## Homo sapiens CAMK2A – Calcium/calmodulin-dependent protein kinase type II subunit alpha

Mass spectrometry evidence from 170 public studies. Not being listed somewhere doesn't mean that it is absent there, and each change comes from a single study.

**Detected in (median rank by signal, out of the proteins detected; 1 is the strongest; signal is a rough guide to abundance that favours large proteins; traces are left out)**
• temporal cortex	rank 20 of 4800 (2 studies, 11 to 28)
• CA1 region of hippocampus	rank 28 of 5300 (1 study)
• perirhinal cortex	rank 31 of 4900 (1 study)
• temporal lobe	rank 35 of 3800 (1 study)
• entorhinal cortex	rank 47 of 4800 (1 study)
• occipital cortex	rank 42 of 3800 (1 study)
• middle temporal gyrus	rank 41 of 3200 (1 study)
• dentate gyrus	rank 53 of 4900 (1 study)
• sensorimotor cortex	rank 53 of 3200 (1 study)
• hippocampus	rank 60 of 4100 (4 studies, 29 to 83)
• parietal cortex	rank 65 of 3700 (1 study)
• amygdala	rank 48 of 1700 (1 study)
• brain parenchyma	rank 28 of 570 (1 study)
• prefrontal cortex	rank 50 of 1600 (3 studies, 30 to 870)
• cerebral cortex	rank 92 of 5500 (5 studies, 31 to 2000)
• brain	rank 76 of 3200 (6 studies, 28 to 260)
• premotor cortex	rank 96 of 3700 (1 study)
• white matter	rank 85 of 2000 (6 studies, 46 to 150)
• brain capillary	rank 42 of 390 (1 study)
• olfactory bulb	rank 150 of 3000 (2 studies, 150 to 160)
• motor cortex	rank 150 of 3000 (1 study)
• substantia nigra	rank 160 of 3200 (4 studies, 100 to 190)
• frontal cortex	rank 200 of 3500 (6 studies, 34 to 390)
• glioblastoma tumor	rank 210 of 3100 (1 study)
• high-grade glioma	rank 230 of 3500 (2 studies, 150 to 310)
• meninges	rank 210 of 2400 (1 study)
• dorsolateral prefrontal cortex	rank 270 of 2800 (1 study)
• cerebral arteries	rank 120 of 430 (1 study)
• type 2 skeletal muscle fibers	rank 300 of 1900 (1 study)
• glioblastoma	rank 470 of 4300 (4 studies, 170 to 1100)
• Purkinje cells	rank 460 of 3400 (1 study)
• type 1 skeletal muscle fibers	rank 450 of 1900 (1 study)
• brainstem	rank 660 of 4000 (1 study)
• cerebellum	rank 690 of 3700 (5 studies, 220 to 1900)
• appendix	rank 550 of 2000 (1 study)
• colon	rank 610 of 2300 (3 studies, 380 to 1500)
• skeletal muscle fibers	rank 600 of 2200 (7 studies, 310 to 1600)
• skeletal muscle	rank 590 of 2000 (16 studies, middle half 400 to 700)
• seminal vesicle	rank 560 of 1800 (1 study)
• urinary bladder	rank 910 of 4600 (1 study)
• medulla oblongata	rank 780 of 2900 (1 study)
• cerebrospinal fluid	rank 490 of 1000 (12 studies, middle half 430 to 510)
• striatum	rank 470 of 840 (1 study)
• subplate	rank 480 of 830 (1 study)
• iPSC-derived midbrain dopaminergic neurons	rank 1400 of 6800 (2 studies, 620 to 2200)
• iPSC-derived astrocytes	rank 1500 of 6800 (2 studies, 1400 to 1600)
• lens	rank 590 of 980 (1 study)
• MO3.13 cells	rank 900 of 1700 (1 study)
• stem cell-derived cerebral organoids	rank 1800 of 5600 (1 study)
• iPSC-derived cortical neurons	rank 1900 of 5500 (2 studies, 1100 to 2600)
• retina	rank 1700 of 4100 (2 studies, 490 to 2900)
• sperm	rank 1600 of 3500 (2 studies, 1300 to 2000)
• induced neurons	rank 2400 of 6500 (2 studies, 2000 to 2900)
• soleus muscle	rank 2300 of 5800 (1 study)
• muscle-tendon tissue	rank 1700 of 3000 (1 study)
• heart left ventricle	rank 1600 of 2500 (1 study)
• left ventricle myocardium	rank 1700 of 2800 (1 study)
• skull	rank 2400 of 5100 (1 study)
• occipital artery	rank 2200 of 4200 (1 study)
• myocardium	rank 2900 of 6000 (1 study)
• interventricular septum	rank 2800 of 5400 (1 study)
• cortical organoids	rank 2800 of 4900 (3 studies, 1800 to 2900)
• left ventricle	rank 3300 of 6700 (2 studies, 3100 to 3600)
• cerebral organoids	rank 3200 of 6100 (4 studies, 980 to 4400)
• heart	rank 2700 of 4300 (2 studies, 2700 to 2800)
• breast	rank 3500 of 7300 (1 study)
• lung	rank 3900 of 8800 (1 study)
• iPSC-derived dopaminergic neurons	rank 4200 of 8800 (1 study)
• iPSC-derived cardioids	rank 3000 of 4600 (1 study)
• cardiac organoids	rank 3800 of 6600 (1 study)
• iPSC-derived cardiomyocytes	rank 4700 of 8500 (2 studies, 3200 to 6200)
• thoracic aorta	rank 4300 of 6800 (1 study)
• kidney	rank 4200 of 6400 (1 study)
• neurons	rank 4000 of 5800 (1 study)
• iPSC-derived neural cells	rank 4800 of 8300 (1 study)
• midbrain organoids	rank 4300 of 6300 (1 study)
• iPSC-derived neuronal cells	rank 5200 of 7600 (1 study)
• KCNR cells	rank 5800 of 8700 (1 study)

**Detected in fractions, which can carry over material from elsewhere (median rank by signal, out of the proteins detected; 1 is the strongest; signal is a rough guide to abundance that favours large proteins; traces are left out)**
• cerebral cortex, sarkosyl-insoluble fraction	rank 2 of 1800 (1 study)
• brain, sarkosyl-insoluble fraction	rank 3 of 2500 (1 study)
• cerebral cortex, insoluble fraction	rank 4 of 1200 (1 study)
• frontal cortex, sarkosyl-insoluble fraction	rank 7 of 2100 (1 study)
• cingulate gyrus, sarkosyl-insoluble fraction	rank 6 of 1100 (1 study)
• parietal cortex, extracellular matrix	rank 6 of 590 (1 study)
• brain, extracellular matrix	rank 17 of 1200 (1 study)
• middle frontal gyrus, membranes	rank 22 of 1700 (1 study)
• cerebral cortex, synaptosomes	rank 17 of 840 (1 study)
• angular gyrus, Sarkosyl-soluble fraction	rank 58 of 4000 (1 study)
• frontal cortex, extracellular matrix	rank 28 of 900 (1 study)
• brain white matter, myelin	rank 74 of 4600 (1 study)
• hippocampus, extracellular matrix	rank 29 of 500 (1 study)
• cerebral cortex, synaptoneurosomes	rank 100 of 5400 (1 study)
• subventricular zone, extracellular matrix	rank 39 of 700 (1 study)
• brain, extracellular vesicles	rank 76 of 2400 (2 studies, 44 to 110)
• angular gyrus, sarkosyl-insoluble fraction	rank 160 of 7500 (1 study)
• brain microvessels, microvessels	rank 77 of 1600 (1 study)
• prefrontal cortex, large extracellular vesicles	rank 71 of 1100 (1 study)
• white matter, extracellular vesicles	rank 140 of 3500 (1 study)
• cerebral cortex, microvessels	rank 200 of 6100 (1 study)
• frontal cortex, high-speed pellet	rank 140 of 1100 (1 study)
• spinal cord, insoluble fraction	rank 130 of 690 (1 study)
• substantia nigra, neuromelanin granules	rank 310 of 1800 (1 study)
• substantia nigra, synaptosomes	rank 250 of 1100 (1 study)
• Brodmann area 39 cortex, sarkosyl-insoluble fraction	rank 280 of 1200 (1 study)
• MDA-MB-231 cells, mitochondria	rank 400 of 2100 (1 study)
• substantia nigra pars compacta, neuromelanin granules	rank 310 of 1200 (1 study)
• frontal cortex, aggregate-depleted supernatant	rank 360 of 1500 (1 study)
• MCF-12F cells, mitochondria	rank 440 of 2100 (1 study)
• hippocampus, lysis buffer extract	rank 1000 of 4300 (1 study)
• hippocampus, RIPA buffer extract	rank 1100 of 4200 (1 study)
• spinal cord, synaptoneurosomes	rank 1600 of 5500 (1 study)

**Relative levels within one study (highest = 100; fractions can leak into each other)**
• COG-LL-319h cells 100, KOPN-8 cells 89, COG-LL-402h cells 83, MN-60 cells 72, down to COG-LL-394h cells 3

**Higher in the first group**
• 10-week cortical organoids differentiated from human induced pluripotent stem cells vs human induced pluripotent stem cells (UCLiOO017-A-1 line); cortical organoids (IDMA medium) vs undifferentiated iPSCs: quantified only in IDMA organoid (n=3)
• 10-week cortical organoids differentiated from human induced pluripotent stem cells vs human induced pluripotent stem cells (UCLiOO017-A-1 line); cortical organoids (BrainPhys medium) vs undifferentiated iPSCs: quantified only in BrainPhys organoid (n=3)
• human hiPSC-derived Ngn2-induced neurons vs human hiPSCs; Ngn2-induced neurons (18 days) vs hiPSCs: 66-fold (n=2)
• human iPSC-derived NGN2-induced glial-free excitatory neurons (igNeurons) differentiated from iPSCs; day 40 neurons vs undifferentiated iPSCs: quantified only in Day 40 (n=3)
• human iPSC-derived cardiomyocytes; day 60 vs day 5 of maturation, wild type: 14-fold (n=3)
• human iPSC-derived cardiomyocytes; day 60 vs day 5 of maturation, cTnC D65A mutant: 6.3-fold (n=3)
• immortalized human KM155C25 skeletal muscle satellite cells; differentiation day 1 (24 h) vs proliferating myoblasts (day -1): 3.8-fold (n=3)
• human LUHMES cells differentiated towards neurons in culture; day 15 of differentiation vs day 0, wild type: quantified only in WT day 15 (n=3)
• intact dorsal forebrain-enriched telencephalic organoids grown from human H9 embryonic stem cells; day 120 vs day 90: 1.5-fold (n=3)

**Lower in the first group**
• engineered cardiac microtissues from human embryonic stem cell-derived cardiomyocytes and fibroblasts; hESC-macrophage engraftment vs no macrophages, day 3: 1.8-fold (n=7)
• brain microvessels isolated from post-mortem human cortex; development group (neonates and infants) vs children and adults: 2.4-fold (n=10)
• early-stage non-small cell lung cancer tumours; squamous cell carcinoma vs adenocarcinoma: 1.4-fold (n=32)
• primary human myotubes differentiated in culture from skeletal muscle myoblasts in serum-free medium; IGF1 supplementation vs none, day 9 of differentiation: 3.1-fold (n=4)
• hSYN1::dTomato-positive cells FACS-sorted from telencephalic organoids grown from human H9 dual reporter stem cells; day 120 vs day 40 in hSYN1::dTomato+ neurons: 3.3-fold (n=3)
• laser-microdissected grey matter of temporal cortex from human post-mortem brain; semantic dementia vs non-demented controls: 1.6-fold (n=22)
• formalin-fixed paraffin-embedded testis biopsies from men with azoospermia; Sertoli cell only syndrome vs obstructive azoospermia with normal spermatogenesis: 2.3-fold (n=9)
• human U1 promonocytic cells latently infected with HIV-1; prostratin vs untreated: 1.4-fold (n=3)
• laser-microdissected formalin-fixed post-mortem human brain tissue; MS chronic inactive lesion vs control white matter: 3.9-fold (n=3)

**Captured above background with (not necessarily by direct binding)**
• anti-ITM2B immunoprecipitates from post-mortem human retina; mouse anti-ITM2B pull-down vs mouse IgG control: 3.4-fold (n=3, technical repeats)

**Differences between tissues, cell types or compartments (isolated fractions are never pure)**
• extracellular vesicles isolated by density gradient from postmortem brain tissue of individuals with Alzheimer's disease; density fraction 4 (endo-lysosomal-enriched EVs) vs fraction 1 (plasma membrane-enriched EVs): 1.6-fold higher (n=8)
• extracellular vesicles isolated by density gradient from postmortem brain tissue of individuals with Alzheimer's disease; density fraction 8 vs fraction 1: 2-fold higher (n=5)
• Homo sapiens; artery vs adjacent parenchyma, non-demented control: 4-fold lower (n=4)
• Homo sapiens cerebrospinal fluid; extracellular vesicles vs input CSF: 2.1-fold higher (n=2, technical repeats)
• Homo sapiens prefrontal cortex; large EVs vs small EVs, both from non-demented controls: 41-fold higher (n=3, technical repeats)
• Homo sapiens; skull vs pelvis: 3.4-fold higher (n=15)

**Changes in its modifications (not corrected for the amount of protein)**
• T286 phosphorylation (Q9UQM7): human BT-474 cells; 10% serum (10 min) vs untreated: 2.1-fold lower (n=4)
• T286 phosphorylation (Q9UQM7): human cardiac myocytes (HCM) in culture; 10% serum (10 min) vs untreated: 2.5-fold lower (n=4)
• T286 phosphorylation (Q9UQM7): human DLD-1 cells; 10% serum (10 min) vs untreated: 3.6-fold lower (n=4)
• T286 phosphorylation (Q9UQM7): human ML-1 cells; 10% serum (10 min) vs untreated: 3.6-fold lower (n=4)